== Ubiquitin domain-containing protein DSK2 (DSK2), Saccharomyces cerevisiae ==

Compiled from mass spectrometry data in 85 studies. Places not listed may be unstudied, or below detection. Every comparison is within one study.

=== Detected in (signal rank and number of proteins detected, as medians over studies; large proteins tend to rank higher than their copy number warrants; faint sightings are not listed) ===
- colonies  #380 of 2500 (1 study)
- cultured cells  #660 of 3000 (80 studies, middle half 510 to 1000)
- meiotic cells  #690 of 2600 (1 study)

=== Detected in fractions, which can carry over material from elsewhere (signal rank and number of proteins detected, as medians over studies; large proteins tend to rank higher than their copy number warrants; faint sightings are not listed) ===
- cultured cells, cytosol  #370 of 2600 (1 study)
- cultured cells, soluble fraction  #480 of 2700 (2 studies, 380 to 590)
- cultured cells, 1,000 g pellet  #740 of 3900 (1 study)
- cultured cells, 6,000 g pellet  #860 of 4000 (1 study)
- cultured cells, 12,000 g pellet  #820 of 3600 (1 study)
- cultured cells, 3,000 g pellet  #850 of 3900 (1 study)
- cultured cells, 78,000 g pellet  #730 of 2800 (1 study)
- cultured cells, 24,000 g pellet  #820 of 3400 (1 study)

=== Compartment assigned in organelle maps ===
- cytosol (UniProt gives nucleus)  yeast cells

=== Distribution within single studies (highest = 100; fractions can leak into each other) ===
- fractions of cultured cells: whole 100, crude membranes 29, ER membranes, Rtn1 immunoisolation 20, carbonate-washed membranes 11
- fractions of cultured cells: 30 kDa filter retentate 100, 50 kDa filter retentate 47, 100 kDa filter retentate 14
- fractions of cultured cells: cytosol 100, 1,000 g pellet 54, 3,000 g pellet 50, 6,000 g pellet 45, down to 78,000 g pellet 28

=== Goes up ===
- 37 °C for 60 min vs 25 °C, Hsf1-depleted Msn2/4-deleted cells — Saccharomyces cerevisiae cells — 2.5× (n=3)
- Hsf1 depletion with Msn2/Msn4 deletion vs wild type, at 37 °C for 60 min — Saccharomyces cerevisiae cells — 2.4× (n=3)

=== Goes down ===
- rpn4 deletion vs wild type, both untreated — wild-type Saccharomyces cerevisiae cells grown in SCD medium — 1.7× (n=4)
- 37 °C for 30 min then recovery at 25 °C vs 25 °C — soluble fraction of Saccharomyces cerevisiae cultures — 2× (n=3)
- nitrogen limitation (C/N 50) vs carbon limitation — Saccharomyces cerevisiae chemostat cultures at dilution rate 0.2 per hour — 1.4× (n=2)

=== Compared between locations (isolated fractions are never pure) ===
- Elo3-isolated ER membranes vs whole cell lysate — Saccharomyces cerevisiae cells expressing Elo3 bait grown in SCD complete medium — 3.6× lower (n=3)

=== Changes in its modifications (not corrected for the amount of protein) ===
- S197 phosphorylation (P48510): nitrogen starvation vs exponential growth, wild type — Saccharomyces cerevisiae wild-type cells grown in synthetic dextrose complete medium — 1.6× lower (n=6)
- S213 phosphorylation (P48510): rapamycin for 1 h vs untreated, in npr1 deletion cells — Saccharomyces cerevisiae cells grown in synthetic dextrose complete medium — 2.3× lower (n=3)
- T100 phosphorylation (P48510): nitrogen starvation vs exponential growth, wild type — Saccharomyces cerevisiae wild-type cells grown in synthetic dextrose complete medium — 3.6× lower (n=6)